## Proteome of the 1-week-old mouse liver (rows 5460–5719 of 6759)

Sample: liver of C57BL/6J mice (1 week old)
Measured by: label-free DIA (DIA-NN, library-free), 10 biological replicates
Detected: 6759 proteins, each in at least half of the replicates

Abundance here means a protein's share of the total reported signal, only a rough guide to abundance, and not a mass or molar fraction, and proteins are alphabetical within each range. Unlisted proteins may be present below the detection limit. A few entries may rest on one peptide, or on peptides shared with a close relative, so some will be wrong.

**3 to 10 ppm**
Abcc9 – ATP-binding cassette sub-family C member 9
Adam9 – Disintegrin and metalloproteinase domain-containing protein 9
Adgrf5 – Adhesion G protein-coupled receptor F5
Adissp – Adipose-secreted signaling protein
Agrn – Agrin
Akap10 – A-kinase anchor protein 10, mitochondrial
Alg1 – Chitobiosyldiphosphodolichol beta-mannosyltransferase
Alg3 – Dol-P-Man:Man(5)GlcNAc(2)-PP-Dol alpha-1,3-mannosyltransferase
Anapc5 – Anaphase-promoting complex subunit 5
Ankle2 – Ankyrin repeat and LEM domain-containing protein 2
Ankrd44 – Serine/threonine-protein phosphatase 6 regulatory ankyrin repeat subunit B
Ano1 – Anoctamin-1
Antxr2 – Anthrax toxin receptor 2
Apobr – Apolipoprotein B receptor
Arhgap42 – Rho GTPase-activating protein 42
Arhgef11 – Rho guanine nucleotide exchange factor (GEF) 11
Arhgef18 – Rho guanine nucleotide exchange factor 18
Armcx6 – Protein ARMCX6
Atf7ip – Activating transcription factor 7-interacting protein 1
Atp1a2 – Sodium/potassium-transporting ATPase subunit alpha-2
Atp2b3 – Calcium-transporting ATPase
B4gat1 – Beta-1,4-glucuronyltransferase 1
Baz2a – Bromodomain adjacent to zinc finger domain protein 2A
Bloc1s4 – Biogenesis of lysosome-related organelles complex 1 subunit 4
Bms1 – BMS1 homolog, ribosome assembly protein (Yeast)
Bnip2 – BCL2/adenovirus E1B 19 kDa protein-interacting protein 2
Brat1 – Integrator complex assembly factor BRAT1
C1galt1 – Glycoprotein-N-acetylgalactosamine 3-beta-galactosyltransferase 1
C1qa – Complement C1q subcomponent subunit A
Cactin – Splicing factor Cactin
Cadps2 – Calcium-dependent secretion activator 2
Casp9 – Caspase-9
Cdk13 – Cyclin-dependent kinase 13
Cep41 – Centrosomal protein of 41 kDa
Cfhr4 – Complement factor H-related 4
Champ1 – Chromosome alignment-maintaining phosphoprotein 1
Cmtm6 – CKLF-like MARVEL transmembrane domain-containing protein 6
Col4a3 – Collagen alpha-3(IV) chain
Coro6 – Coronin-6
Cpn1 – Carboxypeptidase N catalytic chain
Cul7 – Cullin-7
Cuzd1 – CUB and zona pellucida-like domain-containing protein 1
Cyfip2 – Cytoplasmic FMR1-interacting protein 2
Cyp4f13 – Cytochrome P450 CYP4F13
D2hgdh – D-2-hydroxyglutarate dehydrogenase, mitochondrial
Dcun1d5 – DCN1-like protein 5
Ddx41 – Probable ATP-dependent RNA helicase DDX41
Dhx16 – RNA helicase
Dip2c – Disco-interacting protein 2 homolog C
Dmap1 – DNA methyltransferase 1-associated protein 1
Dtnbp1 – Dysbindin
Dusp22 – Dual specificity protein phosphatase 22
Dvl3 – Segment polarity protein dishevelled homolog DVL-3
Eef1akmt1 – EEF1A lysine methyltransferase 1
Efemp2 – EGF-containing fibulin-like extracellular matrix protein 2
Elp5 – Elongator complex protein 5
Eogt – EGF domain-specific O-linked N-acetylglucosamine transferase
Errfi1 – ERBB receptor feedback inhibitor 1
Evi5 – Ecotropic viral integration site 5 protein
Exoc6b – Exocyst complex component 6B
Fam83h – Protein FAM83H
Fbxw9 – F-box and WD-40 domain protein 9
Frmd5 – FERM domain-containing protein 5
Ftsj1 – tRNA (cytidine(32)/guanosine(34)-2'-O)-methyltransferase
Fyn – Tyrosine-protein kinase Fyn
Galnt17 – Polypeptide N-acetylgalactosaminyltransferase 17
Gbp5 – Guanylate-binding protein 5
Gm55359 – Complex1_LYR_dom domain-containing protein
Gmeb1 – Glucocorticoid modulatory element-binding protein 1
Gzmb – Granzyme B(G,H)
Hbq1b – Globin d1
Hdac3 – Histone deacetylase 3
Heatr1 – HEAT repeat-containing protein 1
Heatr5b – HEAT repeat-containing protein 5B
Heatr6 – HEAT repeat-containing protein 6
Hebp2 – Heme-binding protein 2
Herc1 – HECT and RLD domain-containing E3 ubiquitin protein ligase family member 1
Homer1 – Homer protein homolog 1
Homer3 – Homer protein homolog 3
Hpf1 – Histone PARylation factor 1
Ifi205a – Interferon-activable protein 205-A
Igfbp1 – Insulin-like growth factor-binding protein 1
Ikbip – Inhibitor of nuclear factor kappa-B kinase-interacting protein
Ikzf3 – Zinc finger protein Aiolos
Il18 – Interleukin-18
Imp3 – U3 small nucleolar ribonucleoprotein protein IMP3
Ints10 – Integrator complex subunit 10
Ints2 – Integrator complex subunit 2
Ints9 – Integrator complex subunit 9
Irf9 – Interferon regulatory factor 9
Isca1 – Iron-sulfur cluster assembly 1 homolog, mitochondrial
Itga3 – Integrin alpha-3
Jcad – Junctional cadherin 5-associated protein
Jtb – Protein JTB
Kank3 – KN motif and ankyrin repeat domain-containing protein 3
Kidins220 – Kinase D-interacting substrate 220
Kif4 – Chromosome-associated kinesin KIF4
Kptn – KICSTOR complex protein kaptin
Krtap9-3 – Keratin-associated protein 9-3
Man1b1 – Endoplasmic reticulum mannosyl-oligosaccharide 1,2-alpha-mannosidase
Map3k5 – Mitogen-activated protein kinase kinase kinase 5
Map3k7 – Mitogen-activated protein kinase kinase kinase 7
Mcur1 – Mitochondrial calcium uniporter regulator 1
Med15 – Mediator of RNA polymerase II transcription subunit 15
Mff – Mitochondrial fission factor
Mfge8 – Lactadherin
Mindy3 – Ubiquitin carboxyl-terminal hydrolase MINDY-3
Mkln1 – Muskelin
Mmp14 – Matrix metalloproteinase-14
Mmrn2 – Multimerin-2
Mrpl51 – Large ribosomal subunit protein mL51
Mtmr12 – Myotubularin-related protein 12
Mtpap – Poly(A) RNA polymerase, mitochondrial
Mycbp2 – E3 ubiquitin-protein ligase MYCBP2
Myo7a – Unconventional myosin-VIIa
Myom3 – Myomesin-3
Myorg – Myogenesis-regulating glycosidase
Myoz3 – Myozenin-3
Naa16 – N-alpha-acetyltransferase 16, NatA auxiliary subunit
Ncaph – Condensin complex subunit 2
Nedd1 – Protein NEDD1
Nle1 – Notchless protein homolog 1
Noc3l – Nucleolar complex protein 3 homolog
Nop14 – Nucleolar protein 14
Nr2c2 – Nuclear receptor subfamily 2 group C member 2
Nr2f6 – Nuclear receptor subfamily 2 group F member 6
Paip2 – Polyadenylate-binding protein-interacting protein 2
Pak4 – Serine/threonine-protein kinase PAK 4
Pawr – PRKC apoptosis WT1 regulator protein
Pax7 – Paired box protein Pax-7
Pcif1 – mRNA (2'-O-methyladenosine-N(6)-)-methyltransferase
Pcm1 – Pericentriolar material 1 protein
Pdgfrb – Platelet-derived growth factor receptor beta
Pdlim2 – PDZ and LIM domain protein 2
Pdlim4 – PDZ and LIM domain protein 4
Pex13 – Peroxisomal membrane protein PEX13
Phaf1 – Phagosome assembly factor 1
Phkb – Phosphorylase b kinase regulatory subunit beta
Phkg2 – Phosphorylase b kinase gamma catalytic chain, liver/testis isoform
Phlda1 – Pleckstrin homology-like domain family A member 1
Pik3ca – Phosphatidylinositol 4,5-bisphosphate 3-kinase catalytic subunit alpha isoform
Pkp4 – Plakophilin-4
Plac8 – Placenta-specific gene 8 protein
Plcl2 – Inactive phospholipase C-like protein 2
Plxnd1 – Plexin-D1
Pnisr – Arginine/serine-rich protein PNISR
Pnpla6 – Patatin-like phospholipase domain-containing protein 6
Pogz – Pogo transposable element with ZNF domain
Polr1d – DNA-directed RNA polymerases I and III subunit RPAC2
Pop7 – Ribonuclease P protein subunit p20
Pptc7 – Protein phosphatase PTC7 homolog
Prex1 – Phosphatidylinositol 3,4,5-trisphosphate-dependent Rac exchanger 1 protein
Prps1l1 – Ribose-phosphate diphosphokinase
Ptcd1 – Pentatricopeptide repeat-containing protein 1, mitochondrial
Ptgis – Prostacyclin synthase
Pum3 – Pumilio homolog 3
Pwp2 – Periodic tryptophan protein 2 homolog
Pyurf – Protein preY, mitochondrial
Q91Z58 – Uncharacterized protein C6orf132 homolog
Qtrt2 – Queuine tRNA-ribosyltransferase accessory subunit 2
Rab3il1 – Guanine nucleotide exchange factor for Rab-3A
Ranbp9 – Ran-binding protein 9
Rap1gap – Rap1 GTPase-activating protein 1
Rbsn – Rabenosyn-5
Rft1 – Man(5)GlcNAc(2)-PP-dolichol translocation protein RFT1
Rhob – Rho-related GTP-binding protein RhoB
Ric1 – Guanine nucleotide exchange factor subunit RIC1
Rictor – Rapamycin-insensitive companion of mTOR
Rin3 – Ras and Rab interactor 3
Ring1 – E3 ubiquitin-protein ligase RING1
Robo2 – Roundabout homolog 2
Rpl7l1 – Large ribosomal subunit protein uL30-like 1
Rpp40 – Ribonuclease P protein subunit p40
Rrp9 – U3 small nucleolar RNA-interacting protein 2
Rsf1 – Remodeling and spacing factor 1
Samd9l – Sterile alpha motif domain-containing protein 9-like
Saraf – Store-operated calcium entry-associated regulatory factor
Sash1 – SAM and SH3 domain-containing protein 1
Selenom – Selenoprotein M
Senp3 – Sentrin-specific protease 3
Septin1 – Septin-1
Serpina10 – Protein Z-dependent protease inhibitor
Sfswap – Splicing factor, suppressor of white-apricot homolog
Sft2d1 – Vesicle transport protein SFT2A
Slc25a45 – Solute carrier family 25 member 45
Slc35a1 – CMP-sialic acid transporter
Slc35b1 – Solute carrier family 35 member B1
Slc35e1 – Solute carrier family 35 member E1
Slc41a3 – Solute carrier family 41 member 3
Slc47a1 – Multidrug and toxin extrusion protein 1
Slc7a6os – Probable RNA polymerase II nuclear localization protein SLC7A6OS
Slc9a8 – Sodium/hydrogen exchanger 8
Slfn9 – Schlafen family member 9
Smad1 – Mothers against decapentaplegic homolog 1
Smn1 – Survival motor neuron protein
Snx24 – Sorting nexin-24
Sp1 – Transcription factor Sp1
Sp110 – Sp110 nuclear body protein
Spats2l – SPATS2-like protein
Spg21 – Maspardin
Spin1 – Spindlin-1
Stard7 – StAR-related lipid transfer protein 7, mitochondrial
Stk25 – Serine/threonine-protein kinase 25
Stx16 – Syntaxin-16
Stxbp5 – Syntaxin-binding protein 5
Tanc1 – Protein TANC1
Tbc1d8 – TBC1 domain family member 8
Tbck – TBC domain-containing protein kinase-like protein
Tbl1xr1 – F-box-like/WD repeat-containing protein TBL1XR1
Tbp – TATA-box-binding protein
Tdrd3 – Tudor domain-containing protein 3
Tdrkh – Tudor and KH domain-containing protein
Tfcp2 – Alpha-globin transcription factor CP2
Thnsl1 – Threonine synthase-like 1
Timd4 – T-cell immunoglobulin and mucin domain-containing protein 4
Tk2 – Thymidine kinase 2, mitochondrial
Tlcd1 – TLC domain-containing protein 1
Tle3 – Transducin-like enhancer protein 3
Tmem167b – Protein kish-B
Tmem176a – Transmembrane protein 176A
Tmem201 – Transmembrane protein 201
Tmem223 – Transmembrane protein 223
Tmem245 – Transmembrane protein 245
Tmem263 – Transmembrane protein 263
Tmem38b – Trimeric intracellular cation channel type B
Tmem41a – Transmembrane protein 41A
Tmem87a – Transmembrane protein 87A
Tnfaip8l2 – Tumor necrosis factor alpha-induced protein 8-like protein 2
Tnip1 – TNFAIP3-interacting protein 1
Tnrc6b – Trinucleotide repeat-containing gene 6B protein
Tor3a – Torsin-3A
Traf3ip2 – E3 ubiquitin ligase TRAF3IP2
Trex1 – Three-prime repair exonuclease 1
Trim12c – Tripartite motif-containing 12C
Trmu – Mitochondrial tRNA-specific 2-thiouridylase 1
Trp53i11 – Tumor protein p53-inducible protein 11
Tspan14 – Tetraspanin-14
Usf1 – Upstream stimulatory factor 1
Usp30 – Ubiquitin carboxyl-terminal hydrolase 30
Usp46 – Ubiquitin carboxyl-terminal hydrolase 46
Virma – Protein virilizer homolog
Vps37a – Vacuolar protein sorting-associated protein 37A
Vps41 – Vacuolar protein sorting-associated protein 41 homolog
Vps50 – Syndetin
Vps8 – Vacuolar protein sorting-associated protein 8 homolog
Wars2 – Tryptophan--tRNA ligase, mitochondrial
Wdfy1 – WD repeat and FYVE domain-containing protein 1
Wdr3 – WD repeat-containing protein 3
Wdr45b – WD repeat domain phosphoinositide-interacting protein 3
Wdr70 – WD repeat-containing protein 70
Wdr74 – WD repeat-containing protein 74
Wdr81 – WD repeat-containing protein 81
Wipi1 – WD repeat domain phosphoinositide-interacting protein 1
Zbtb7a – Zinc finger and BTB domain-containing protein 7A
Zc3h13 – Zinc finger CCCH domain-containing protein 13
Zeb2 – Zinc finger E-box-binding homeobox 2
Zhx3 – Zinc fingers and homeoboxes protein 3
Zmat2 – Zinc finger matrin-type protein 2
Zmym4 – Zinc finger MYM-type protein 4
Znrf1 – E3 ubiquitin-protein ligase ZNRF1